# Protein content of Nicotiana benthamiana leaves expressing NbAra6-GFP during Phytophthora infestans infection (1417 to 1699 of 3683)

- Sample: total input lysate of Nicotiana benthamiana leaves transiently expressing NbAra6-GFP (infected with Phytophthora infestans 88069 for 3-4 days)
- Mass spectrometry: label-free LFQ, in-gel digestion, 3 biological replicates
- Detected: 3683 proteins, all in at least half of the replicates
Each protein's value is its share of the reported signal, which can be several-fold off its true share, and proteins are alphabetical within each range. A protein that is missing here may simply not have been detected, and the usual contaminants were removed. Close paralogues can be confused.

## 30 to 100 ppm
gene or accession	protein
NbD000427.1	NADH dehydrogenase [ubiquinone] 1 beta subcomplex subunit 10-A-like (XP_019257434.1)
NbD000463.1	50S ribosomal protein L21, chloroplastic-like (XP_016513634.1)
NbD000717.1	5-methyltetrahydropteroyltriglutamate--homocysteine methyltransferase-like (XP_019232886.1)
NbD000769.1	diaminopimelate epimerase, chloroplastic-like (XP_009774540.1)
NbD001203.1	pathogenesis-related protein 1B (XP_016487756.1)
NbD001205.1	beta-galactosidase-like (XP_016493241.1)
NbD001220.1	mitochondrial phosphate carrier protein 3, mitochondrial-like (XP_016455550.1)
NbD001579.1	NADH dehydrogenase subunit 9 (mitochondrion) (YP_173479.1)
NbD001677.1	lysosomal alpha-mannosidase-like (XP_009775244.1)
NbD001788.1	uncharacterized protein LOC109212160 (XP_019231324.1)
NbD001816.1	protein mago nashi homolog (XP_019223353.1)
NbD001902.1	60S ribosomal protein L9-1-like (XP_019258244.1)
NbD001960.1	DAG protein, chloroplastic-like (XP_016499857.1)
NbD002264.1	replication protein A 14 kDa subunit B-like, partial (XP_009764522.1)
NbD002351.1	caffeic acid 3-O-methyltransferase (XP_016465165.1)
NbD002852.1	ubiquitin-NEDD8-like protein RUB2 (XP_016510263.1)
NbD002963.1	60S ribosomal protein L4-like (XP_016493113.1)
NbD003353.1	Partial, uncharacterized protein LOC104218391 (XP_009767180.1)
NbD003388.1	enoyl-[acyl-carrier-protein] reductase
NbD003441.1	glutamine synthetase-like (XP_016453497.1)
NbD005225.1	serine/threonine-protein phosphatase 2A 65 kDa regulatory subunit A beta isoform (XP_019256827.1)
NbD005269.1	arginine biosynthesis bifunctional protein ArgJ, chloroplastic isoform X1 (XP_009769041.1)
NbD005456.1	soluble inorganic pyrophosphatase-like isoform X1 (XP_019226784.1)
NbD005550.1	uncharacterized protein At4g15545-like (XP_016460687.1)
NbD005681.1	putative L-ascorbate peroxidase 6 isoform X1 (XP_019235454.1)
NbD006348.1	profilin-2 (XP_019251991.1)
NbD006530.1	aminopeptidase M1 (XP_009802370.1)
NbD006937.1	somatic embryogenesis receptor kinase 2-like isoform X1 (XP_016439297.1)
NbD007198.1	fibrillarin 2 (CAK32531.1)
NbD007207.1	aspartyl protease AED3-like (XP_019253164.1)
NbD007252.1	subtilisin-like protease SBT1.4 (XP_016473807.1)
NbD007854.1	UPF0603 protein At1g54780, chloroplastic (XP_019230003.1)
NbD007961.1	L-galactono-1,4-lactone dehydrogenase, mitochondrial (XP_019254343.1)
NbD008196.1	protein EXORDIUM-like 2 (XP_019260274.1)
NbD008277.1	sec-independent protein translocase protein TATA, chloroplastic (XP_019229154.1)
NbD008596.1	uncharacterized protein LOC107791394 (XP_016468943.1)
NbD009359.1	2-dehydro-3-deoxyphosphooctonate aldolase 1 (XP_019223387.1)
NbD010076.1	nascent polypeptide-associated complex subunit alpha-like protein 2 (XP_019227180.1)
NbD010124.1	uncharacterized protein LOC107822436 (XP_016504472.1)
NbD010149.1	dihydropyrimidine dehydrogenase (NADP( )), chloroplastic-like (XP_016489977.1)
NbD010229.1	branched-chain-amino-acid aminotransferase 2, chloroplastic-like (XP_019239806.1)
NbD010766.1	probable glutathione peroxidase 2 (XP_019228866.1)
NbD010781.1	LYR motif-containing protein At3g19508 (XP_019225860.1)
NbD010849.1	uncharacterized protein LOC107803330 (XP_016482507.1)
NbD011036.1	metacaspase-4-like (XP_016506600.1)
NbD011272.1	Partial, ADP-ribosylation factor 1 (XP_016482972.1)
NbD011602.1	uncharacterized protein DDB_G0284459-like (XP_016453826.1)
NbD012147.1	PITH domain-containing protein At3g04780 (XP_019257511.1)
NbD012987.1	pto-interacting protein 1-like (XP_016462898.1)
NbD013144.1	40S ribosomal protein S10-1-like (XP_019239830.1)
NbD013359.1	probable 26S proteasome non-ATPase regulatory subunit 3 (XP_016441825.1)
NbD013368.1	transportin-1-like (XP_016472639.1)
NbD013387.1	PDR-type ACB transporter (BAR94041.1)
NbD014333.1	PI-PLC X-box domain-containing protein DDB_G0293730-like (XP_016494798.1)
NbD014382.1	Partial, defensin-like protein 1.2 (AKQ53348.1)
NbD014784.1	NADH dehydrogenase [ubiquinone] iron-sulfur protein 4, mitochondrial (XP_019230234.1)
NbD015020.1	ATP-citrate synthase alpha chain protein 2-like (XP_016500998.1)
NbD015073.1	ATP phosphoribosyltransferase 2, chloroplastic-like (XP_016469937.1)
NbD015151.1	photosynthetic NDH subunit of lumenal location 1, chloroplastic (XP_019253317.1)
NbD015248.1	plastidic glucose transporter 4 isoform X1 (XP_019262107.1)
NbD015406.1	uncharacterized protein At1g32220, chloroplastic-like (XP_019227572.1)
NbD016012.1	uncharacterized oxidoreductase At4g09670-like (XP_019261732.1)
NbD016498.1	wound-inuduced protein kinase (BAC53771.1)
NbD016533.1	ATP-dependent zinc metalloprotease FTSH, chloroplastic (XP_016485203.1)
NbD016904.1	betaine aldehyde dehydrogenase, chloroplastic-like isoform X1 (XP_009776726.1)
NbD016942.1	acyl-CoA-binding protein (XP_019263690.1)
NbD017294.1	alpha-1,4 glucan phosphorylase L-1 isozyme, chloroplastic/amyloplastic (XP_019260179.1)
NbD017876.1	50S ribosomal protein 6, chloroplastic (XP_019264537.1)
NbD017942.1	26S proteasome non-ATPase regulatory subunit 2 homolog A-like (XP_009761841.1)
NbD017959.1	ras-related protein RABD2a-like (XP_016495270.1)
NbD018345.1	acyl-coenzyme A oxidase 3, peroxisomal isoform X2 (XP_019227731.1)
NbD018538.1	actin-71 (XP_019259046.1)
NbD018725.1	protein LOW PSII ACCUMULATION 2, chloroplastic-like (XP_016492480.1)
NbD019081.1	14-3-3 protein 7 (XP_009785724.1)
NbD019263.1	50S ribosomal protein 6, chloroplastic (XP_019264537.1)
NbD019381.1	uncharacterized protein At4g14100-like (XP_019246895.1)
NbD019625.1	pyruvate kinase 1, cytosolic-like (XP_016510003.1)
NbD020241.1	20 kDa chaperonin, chloroplastic-like (XP_016514519.1)
NbD020630.1	zeta-carotene desaturase, chloroplastic/chromoplastic (XP_009792956.1)
NbD021934.1	L-ascorbate oxidase (XP_019259966.1)
NbD022388.1	MLP-like protein 423 (XP_019257042.1)
NbD022731.1	eukaryotic translation initiation factor 5A-1/2-like (XP_016466098.1)
NbD023230.1	DNA repair RAD52-like protein 1, mitochondrial (XP_019266555.1)
NbD023390.1	mitochondrial carnitine/acylcarnitine carrier-like protein (XP_016510280.1)
NbD023786.1	60S ribosomal protein L23-like (XP_019240590.1)
NbD023811.1	bifunctional protein FolD 2-like (XP_019242622.1)
NbD024061.1	sm-like protein LSM3B (XP_019245966.1)
NbD024213.1	uncharacterized protein LOC107779229 isoform X1 (XP_016455092.1)
NbD024372.1	3-oxoacyl-[acyl-carrier-protein] synthase I, chloroplastic (XP_019226972.1)
NbD024764.1	spermidine synthase (XP_009777991.1)
NbD025035.1	proline synthase co-transcribed bacterial homolog protein-like (XP_019251789.1)
NbD025307.1	peroxiredoxin-2F, mitochondrial-like (XP_016480998.1)
NbD025763.1	uncharacterized protein LOC107804716 (XP_016484135.1)
NbD025984.1	uncharacterized protein LOC107797753 (XP_016476164.1)
NbD026080.1	alanine aminotransferase 2-like (XP_016473669.1)
NbD026241.1	phosphoglycerate kinase, cytosolic-like (XP_019247706.1)
NbD026339.1	glutathionyl-hydroquinone reductase YqjG-like isoform X1 (XP_016510986.1)
NbD026693.1	protein FLUORESCENT IN BLUE LIGHT, chloroplastic-like (XP_009781618.1)
NbD026909.1	uncharacterized protein LOC107769601 (XP_016444315.1)
NbD027427.1	uncharacterized protein At3g49720-like isoform X2 (XP_009788190.1)
NbD027557.1	protein phosphatase 2C 57 isoform X1 (XP_019251969.1)
NbD027737.1	ornithine carbamoyltransferase, chloroplastic-like (XP_009759090.1)
NbD028070.1	40S ribosomal protein S26-3-like (XP_019250064.1)
NbD028252.1	probable calcium-binding protein CML13 isoform X2 (XP_019245998.1)
NbD028449.1	small nuclear ribonucleoprotein Sm D1-like (XP_016502317.1)
NbD028534.1	sm-like protein LSM7 (XP_019234930.1)
NbD028860.1	phenylalanine--tRNA ligase, chloroplastic/mitochondrial-like (XP_016499230.1)
NbD029126.1	60S ribosomal protein L5-like (XP_016438102.1)
NbD029218.1	26S protease regulatory subunit 6B homolog (XP_016487120.1)
NbD029230.1	60S ribosomal protein L5-like (XP_019231050.1)
NbD029274.1	farnesyl pyrophosphate synthase 1-like (XP_019251827.1)
NbD029576.1	ATP synthase CF0 A subunit (plastid) (NP_054484.1)
NbD029635.1	beta-galactosidase 8 (XP_009766589.1)
NbD029765.1	prohibitin-3, mitochondrial-like (XP_016480797.1)
NbD030473.1	peptide methionine sulfoxide reductase B1, chloroplastic-like (XP_016475128.1)
NbD030791.1	calvin cycle protein CP12-1, chloroplastic-like (XP_019235066.1)
NbD031114.1	8-hydroxygeraniol dehydrogenase-like (XP_016448442.1)
NbD031200.1	superoxide dismutase
NbD031373.1	delta(24)-sterol reductase (XP_009624736.1)
NbD031394.1	ATP synthase subunit beta, mitochondrial (XP_019261587.1)
NbD031445.1	probable bifunctional methylthioribulose-1-phosphate dehydratase/enolase-phosphatase E1 1 (XP_019251698.1)
NbD031637.1	acid beta-fructofuranosidase AIV-18 (XP_009794076.1)
NbD031940.1	thioredoxin-like protein Clot (XP_016476266.1)
NbD032434.1	thylakoid membrane protein ssl2009-like (XP_016474955.1)
NbD032702.1	protein disulfide-isomerase-like (XP_009801261.1)
NbD032851.1	argininosuccinate synthase, chloroplastic-like (XP_016456901.1)
NbD033376.1	Partial, 29 kDa ribonucleoprotein B, chloroplastic (XP_009781652.1)
NbD034616.1	uncharacterized protein LOC104115016 (XP_009623879.1)
NbD035157.1	2Fe-2S ferredoxin-like (XP_016494041.1)
NbD035676.1	aquaporin PIP2-1-like (XP_016462359.1)
NbD035718.1	obg-like ATPase 1 (XP_016465090.1)
NbD035774.1	peroxisomal acyl-coenzyme A oxidase 1-like (XP_016492544.1)
NbD035885.1	BAHD acyltransferase DCR (XP_019238065.1)
NbD036110.1	acyl carrier protein 2, mitochondrial-like (XP_009598879.1)
NbD036341.1	polyadenylate-binding protein 2-like isoform X1 (XP_019263511.1)
NbD036368.1	uncharacterized protein LOC109226486 (XP_019246794.1)
NbD037038.1	lipoamide acyltransferase component of branched-chain alpha-keto acid dehydrogenase complex, mitochondrial-like (XP_016459537.1)
NbD037261.1	early nodulin-like protein 2 (XP_016449436.1)
NbD037566.1	peroxiredoxin Q, chloroplastic-like (XP_016453877.1)
NbD038093.1	ADP-ribosylation factor-like protein 5 (XP_019239078.1)
NbD038510.1	eukaryotic translation initiation factor 6-2 (XP_019231171.1)
NbD038568.1	mitochondrial import inner membrane translocase subunit Tim13-like (XP_016496642.1)
NbD039395.1	respiratory burst oxidase homolog (BAC56865.1)
NbD039471.1	phospholipase D alpha (BAS29955.1)
NbD039621.1	peptidyl-prolyl cis-trans isomerase FKBP62-like (XP_016516153.1)
NbD039859.1	succinate dehydrogenase subunit 7A, mitochondrial (XP_016476761.1)
NbD039882.1	NAD-dependent malic enzyme 59 kDa isoform, mitochondrial (XP_016484859.1)
NbD039978.1	protease HtpX homolog (XP_016467316.1)
NbD040478.1	ATP synthase subunit epsilon, mitochondrial (XP_016436242.1)
NbD040707.1	protein SLOW GREEN 1, chloroplastic-like (XP_016446236.1)
NbD042390.1	uncharacterized protein LOC107763852 (XP_016437844.1)
NbD042666.1	carbonic anhydrase 2-like isoform X1 (XP_016503050.1)
NbD042743.1	aldose 1-epimerase (XP_016481568.1)
NbD042744.1	uncharacterized protein LOC109223953 (XP_019244005.1)
NbD042757.1	bifunctional protein FolD 4, chloroplastic-like (XP_016512010.1)
NbD042826.1	chaperone protein ClpB3, chloroplastic-like (XP_016452887.1)
NbD043912.1	coatomer subunit zeta-1-like (XP_016468534.1)
NbD044031.1	60S ribosomal protein L13-1 (XP_019247317.1)
NbD044076.1	4-hydroxy-3-methylbut-2-en-1-yl diphosphate synthase (ferredoxin), chloroplastic (XP_019255438.1)
NbD044252.1	hsp70-Hsp90 organizing protein 2-like (XP_009595716.1)
NbD044526.1	ribonuclease P protein subunit p25-like protein isoform X1 (XP_019244926.1)
NbD044641.1	pyruvate dehydrogenase E1 component subunit alpha-3, chloroplastic-like (XP_019249210.1)
NbD045408.1	serine--tRNA ligase (XP_019245453.1)
NbD045598.1	glutamate--glyoxylate aminotransferase 2 (XP_016485987.1)
NbD045960.1	phosphoserine phosphatase, chloroplastic (XP_019261481.1)
NbD046066.1	ras-related protein Rab11D (XP_016440364.1)
NbD046687.1	NADP-dependent D-sorbitol-6-phosphate dehydrogenase-like (XP_016442556.1)
NbD046815.1	elongation factor Tu, mitochondrial-like (XP_016482987.1)
NbD046900.1	preprotein translocase subunit SCY1, chloroplastic-like (XP_016465293.1)
NbD047529.1	ATP-dependent Clp protease proteolytic subunit 4, chloroplastic (XP_019266774.1)
NbD047705.1	sm-like protein LSM2 (XP_019243322.1)
NbD047839.1	uncharacterized protein LOC104243986 (XP_009797576.1)
NbD047871.1	ras-related protein RABC2a-like (XP_009793192.1)
NbD047915.1	ycf3-interacting protein 1, chloroplastic-like (XP_016484281.1)
NbD048169.1	heat shock cognate 70 kDa protein 2-like (XP_016478491.1)
NbD048548.1	peptidyl-prolyl cis-trans isomerase CYP28, chloroplastic (XP_019256023.1)
NbD048640.1	2-Cys peroxiredoxin BAS1, chloroplastic-like (XP_019250319.1)
NbD048805.1	heat shock cognate 70 kDa protein 2-like (XP_019236347.1)
NbD049026.1	
NbD049076.1	cell division protein FtsY homolog, chloroplastic (XP_018625091.1)
NbD049829.1	Partial, 50S ribosomal protein L18, chloroplastic-like (XP_016513954.1)
NbD049915.1	mitochondrial import inner membrane translocase subunit Tim9 (XP_019229363.1)
NbD049922.1	uncharacterized protein LOC104114149 (XP_009622823.1)
NbD049974.1	plastidal glycolate/glycerate translocator 1, chloroplastic (XP_009796687.1)
NbD050194.1	lactoylglutathione lyase-like (XP_019228525.1)
NbD050593.1	uncharacterized protein LOC104218509 (XP_009767327.1)
NbD050616.1	putative cytochrome c oxidase subunit 5b-like (XP_019265325.1)
NbD050651.1	bifunctional dTDP-4-dehydrorhamnose 3,5-epimerase/dTDP-4-dehydrorhamnose reductase (XP_016432922.1)
NbD050696.1	glutamyl-tRNA(Gln) amidotransferase subunit C, chloroplastic/mitochondrial-like (XP_019223429.1)
NbD050770.1	mannose-1-phosphate guanyltransferase alpha-B-like (XP_016448158.1)
NbD051103.1	proline--tRNA ligase, chloroplastic/mitochondrial-like (XP_016455418.1)
NbD051144.1	isocitrate dehydrogenase
NbD051698.1	mitochondrial outer membrane protein porin of 36 kDa-like (XP_016506735.1)
NbD051914.1	mitochondrial import inner membrane translocase subunit TIM8 (XP_019262418.1)
NbD052374.1	methylenetetrahydrofolate reductase 2-like (XP_009770300.1)
NbD052385.1	30S ribosomal protein S31, chloroplastic (XP_019228416.1)
NbD052788.1	uncharacterized protein LOC109217894 isoform X1 (XP_019237731.1)
NbD052939.1	60S ribosomal protein L13-2-like (XP_019225018.1)
NbD052973.1	40S ribosomal protein S4 (XP_016472376.1)
NbE03053933.1	vesicle-associated membrane protein 722 (XP_016507558.1)
NbE03054032.1	uncharacterized protein LOC107801289 (XP_016480081.1)
NbE03054104.1	zinc finger protein ZIC 2-like (XP_009771254.1)
NbE03054714.1	triosephosphate isomerase, chloroplastic-like (XP_019265119.1)
NbE03056783.1	uncharacterized protein LOC107777748 (XP_016453363.1)
NbE03057947.1	outer envelope pore protein 37, chloroplastic (XP_009775837.1)
NbE03058149.1	plasminogen activator inhibitor 1 RNA-binding protein-like (XP_016505397.1)
NbE03058383.1	( )-neomenthol dehydrogenase-like isoform X1 (XP_019238631.1)
NbE03059492.1	endo-1,3/1,4-beta-D-glucanase-like (XP_019234035.1)
NbE03059614.1	thioredoxin-like 4, chloroplastic (XP_016460435.1)
NbE03060095.1	2-hydroxyacyl-CoA lyase (XP_019266369.1)
NbE03060148.1	26S protease regulatory subunit S10B homolog B (XP_019232980.1)
NbE03060296.1	membrane steroid-binding protein 2-like (XP_019254570.1)
NbE03061129.1	29 kDa ribonucleoprotein A, chloroplastic (XP_019257248.1)
NbE03061821.1	glycine-rich protein 3-like (XP_016510175.1)
NbE03061900.1	NADH dehydrogenase [ubiquinone] iron-sulfur protein 7, mitochondrial-like (XP_019233888.1)
NbE03062401.1	uncharacterized protein LOC104236379 (XP_009788598.1)
NbE05062862.1	3-oxoacyl-[acyl-carrier-protein] reductase 4-like (XP_019247362.1)
NbE05063403.1	peptidyl-prolyl cis-trans isomerase FKBP20-2, chloroplastic (XP_019257115.1)
NbE05063640.1	biotin carboxyl carrier protein of acetyl-CoA carboxylase 1, chloroplastic-like (XP_016488425.1)
NbE05065246.1	1,4-alpha-glucan-branching enzyme 2-2, chloroplastic/amyloplastic-like isoform X1 (XP_009796283.1)
NbE05065421.1	protein disulfide isomerase-like 1-3 (XP_019245617.1)
NbE05065912.1	porphobilinogen deaminase, chloroplastic-like (XP_019240027.1)
NbE05067413.1	aspartate--tRNA ligase 2, cytoplasmic-like isoform X2 (XP_018625759.1)
NbE05067554.1	cyanate hydratase isoform X1 (XP_016479958.1)
NbE05067848.1	eIF-2-alpha kinase activator GCN1 (XP_019250941.1)
NbE05068088.1	asparagine--tRNA ligase, cytoplasmic 1-like (XP_019254780.1)
NbE05068323.1	ferredoxin-dependent glutamate synthase, chloroplastic (XP_009794669.1)
NbE05068591.1	UDP-glucuronic acid decarboxylase 5-like (XP_019237406.1)
NbE44070210.1	Partial, H/ACA ribonucleoprotein complex subunit 3-like protein (XP_016466254.1)
NbE44070762.1	cytochrome c oxidase subunit 6b-1-like (XP_016508975.1)
NbE44071239.1	aldo-keto reductase (XP_009770016.1)
NbE44071685.1	26S proteasome non-ATPase regulatory subunit 8 homolog A-like (XP_016490094.1)
NbE44071763.1	eukaryotic translation initiation factor 3 subunit C (XP_019247301.1)
NbE44071976.1	chloroplast processing peptidase-like (XP_016478201.1)
NbE44072809.1	3-isopropylmalate dehydrogenase 2, chloroplastic-like (XP_016460677.1)
NbE44074169.1	photosystem II stability/assembly factor HCF136, chloroplastic-like isoform X1 (XP_016464814.1)
NbE44074365.1	glutathione transferase (AEI01103.1)

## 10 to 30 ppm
gene or accession	name
NbD000472.1	4-hydroxy-tetrahydrodipicolinate synthase, chloroplastic (XP_019245672.1)
NbD001032.1	profilin-like (XP_019253280.1)
NbD001253.1	mitochondrial import receptor subunit TOM20-like (XP_019226716.1)
NbD001367.1	guanine nucleotide-binding protein subunit beta-like protein (XP_009780116.1)
NbD006317.1	signal peptidase complex catalytic subunit SEC11A-like (XP_019246786.1)
NbD007227.1	26S protease regulatory subunit 7 homolog A-like (XP_019225347.1)
NbD007863.1	tryptophan synthase alpha chain-like (XP_016464813.1)
NbD012105.1	abscisic acid receptor PYR1-like (XP_019258442.1)
NbD016072.1	glutathione S-transferase T1-like (XP_016460685.1)
NbD016410.1	glycine cleavage system H protein 2, mitochondrial-like (XP_016513406.1)
NbD021713.1	cathepsin B-like isoform X1 (XP_019228170.1)
NbD023116.1	desiccation protectant protein Lea14 homolog (XP_016512190.1)
NbD023579.1	60S ribosomal protein L9-1-like (XP_019257367.1)
NbD024319.1	nucleoid-associated protein At4g30620, chloroplastic-like (XP_009594379.1)
NbD026977.1	probable carboxylesterase SOBER1-like (XP_016482426.1)
NbD027272.1	probable caffeoyl-CoA O-methyltransferase At4g26220 (XP_019267322.1)
NbD028482.1	uncharacterized protein LOC107805719 (XP_016485275.1)
NbD028661.1	methylthioribose-1-phosphate isomerase isoform X1 (XP_019228473.1)
NbD028670.1	peptidyl-prolyl cis-trans isomerase-like (XP_019235663.1)
NbD031959.1	probable plastid-lipid-associated protein 12, chloroplastic (XP_009766934.1)
NbD033231.1	cytochrome b5-like (XP_016487651.1)
NbD036081.1	5-epi-aristolochene synthase-like (XP_016454399.1)
NbD037848.1	miraculin-like (XP_016451306.1)
NbD037864.1	probable aquaporin TIP3-2 (XP_016491898.1)
NbD041889.1	uncharacterized protein LOC107781462 isoform X1 (XP_016457648.1)
NbD042503.1	mitochondrial import inner membrane translocase subunit TIM22-2-like (XP_016438488.1)
NbD043535.1	epimerase family protein SDR39U1 homolog, chloroplastic (XP_019243441.1)
NbD043546.1	fructose-bisphosphate aldolase cytoplasmic isozyme-like (XP_016442298.1)
NbD044479.1	desiccation protectant protein Lea14 homolog (XP_019251002.1)
NbD045320.1	2-oxoglutarate dehydrogenase, mitochondrial-like (XP_016447023.1)
NbD045673.1	beta-galactosidase-like (XP_019234389.1)
NbD046161.1	uncharacterized protein LOC107821402 (XP_016503320.1)
NbD046454.1	60S ribosomal protein L18-2 (XP_019236108.1)
NbD047687.1	tropinone reductase-like 3 (XP_019265292.1)
NbD048390.1	uncharacterized protein LOC109231956 (XP_019253114.1)
NbD048958.1	protein TIC 22, chloroplastic-like (XP_016478494.1)
NbD049851.1	luminal-binding protein (XP_016484998.1)
NbD050217.1	4-hydroxy-tetrahydrodipicolinate reductase 1, chloroplastic-like (XP_016441290.1)
NbD050514.1	secoisolariciresinol dehydrogenase-like (XP_009768564.1)
NbD051904.1	uncharacterized protein LOC104117063 (XP_018633444.1)
NbE03054821.1	extracellular dermal glycoprotein (BAK57511.1)
NbE03057974.1	eukaryotic translation initiation factor 3 subunit A isoform X1 (XP_019250286.1)
NbE05065239.1	proteasome subunit alpha type-5-like (XP_019254582.1)
NbE05065846.1	60S ribosomal protein L19-1 (XP_019247440.1)
NbE44072091.1	mitochondrial dicarboxylate/tricarboxylate transporter DTC-like (XP_019233444.1)
NbE44072821.1	ATP-dependent Clp protease ATP-binding subunit ClpA homolog CD4B, chloroplastic isoform X1 (XP_018624094.1)